# o-Tyrosine

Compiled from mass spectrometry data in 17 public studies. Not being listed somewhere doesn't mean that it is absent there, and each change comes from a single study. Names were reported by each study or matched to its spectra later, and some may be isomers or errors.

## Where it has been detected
- colon contents (Mus musculus): 2 studies
- cecal contents (Mus musculus): 2 studies
- skeletal muscle (Bos taurus): 1 study
- fallopian tube epithelial cells (Homo sapiens): 1 study
- ovarian cancer cells (Homo sapiens): 1 study
- feces (Homo sapiens): 1 study
- saliva (Homo sapiens): 1 study
- urine (Homo sapiens): 1 study
- feces (Mus musculus): 1 study
- cecum (Mus musculus with Escherichia coli): 1 study
- cecum (Mus musculus): 1 study
- cecal contents (Mus musculus with Eggerthella lenta): 1 study
- large intestine contents (Mus musculus with Eggerthella lenta): 1 study
- small intestine contents (Mus musculus): 1 study
- small intestine contents (Mus musculus with Eggerthella lenta): 1 study
- blood serum (Mus musculus): 1 study
- stomach contents (Mus musculus): 1 study
- proximal small intestine contents (Mus musculus): 1 study
- mid small intestine contents (Mus musculus): 1 study
- distal small intestine contents (Mus musculus): 1 study
- rumen fluid (Ovis aries): 1 study
- hippocampus (Rattus norvegicus): 1 study
- right ventricle (Rattus norvegicus): 1 study
- leaf (Sisymbrium officinale): 1 study
- feces (microbial community with Homo sapiens): 1 study

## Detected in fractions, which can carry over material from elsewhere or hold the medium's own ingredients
- cultured cells, culture medium (Eggerthella lenta): 1 study

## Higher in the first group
- human feces | colorectal adenoma vs healthy controls | 2.5× (n=30)
- human feces | colorectal cancer vs healthy controls | 1.6× (n=30)

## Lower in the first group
- culture supernatant of Eggerthella lenta in defined EDM1 medium | 10 mM acetate vs 0 mM acetate in Valencia cultures at 50 h | 1.8× (n=3)
- luminal contents of the distal small intestine of C57BL/6 mice | amoxicillin vs vehicle | 2× (n=6)
- stool of people with primary Clostridioides difficile infection | week 4 vs week 1 after diagnosis | 1.9× (n=36)